Metabolites identified by LC-MS/MS across tissues of the Japanese climbing fern Lygodium japonicum

Several tissues of the climbing fern Lygodium japonicum were profiled by liquid chromatography with tandem mass spectrometry. The fragment spectra were pooled into a reference library with redundant spectra removed. Compounds were named by matching those spectra against spectral libraries, so this is a qualitative inventory rather than a measure of amounts.

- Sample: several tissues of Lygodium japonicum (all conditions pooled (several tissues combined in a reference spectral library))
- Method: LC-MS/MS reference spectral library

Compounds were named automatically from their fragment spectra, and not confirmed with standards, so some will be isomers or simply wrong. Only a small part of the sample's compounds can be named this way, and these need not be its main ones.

- 3-Phenyllactic acid
- 4-Hydroxybenzoic acid
- 4-Oxododecanedioic acid
- 5'-Deoxy-5'-(methylsulfinyl)adenosine
- 5'-Methylthioadenosine
- [(2S,3S)-5,7-Dihydroxy-4-oxo-2-phenyl-2,3-dihydrochromen-3-yl] acetate
- Adenine
- Azelaic acid
- Choline
- Citric acid
- Eucomic acid
- FMN
- Glutamine
- Loliolide
- Lumichrome
- N-Acetylphenylalanine
- N-Acetyltryptophan
- N6-Threonylcarbamoyladenosine
- Pantothenic acid
- Phenylalanine
- Pyridoxal
- Quinic acid
- Riboflavin
- Sebacic acid
- Tryptophan
- Vicenin 2

Primary metabolism is represented by amino acids, citric acid and choline, along with B-vitamin-related cofactors such as riboflavin, FMN, pantothenic acid and pyridoxal. Lumichrome, a breakdown product of riboflavin, is also listed. Plant specialized products include quinic acid, eucomic acid, the carotenoid-derived lactone loliolide and the flavone C-glycoside vicenin 2; these names rest on spectral matching alone, and each was identified in a single run.